# CTNNB1 (Uncharacterized protein) in Gallus gallus

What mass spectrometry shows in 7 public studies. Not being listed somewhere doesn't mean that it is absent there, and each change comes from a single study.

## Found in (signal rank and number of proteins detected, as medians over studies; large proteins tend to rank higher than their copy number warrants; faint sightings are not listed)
  midbrain; no. 450 of 5800 (1 study)
  brain; no. 480 of 6300 (1 study)
  chondrogenic micromass culture; no. 770 of 5900 (1 study)
  liver; no. 820 of 5300 (1 study)
  bursa of Fabricius (Gallus gallus with Reticuloendotheliosis virus); no. 950 of 5600 (1 study)
  skeletal muscle; no. 700 of 1000 (1 study)
  embryonic fibroblasts; no. 1200 of 2300 (1 study)

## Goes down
  day 15 vs day 1 of chondrogenic culture, in chondrogenic micromass cultures from chicken embryonic limb bud chondroprogenitor cells: 2.2x (n=3)
  day 6 vs day 1 of chondrogenic culture, in chondrogenic micromass cultures from chicken embryonic limb bud chondroprogenitor cells: 2.3x (n=3)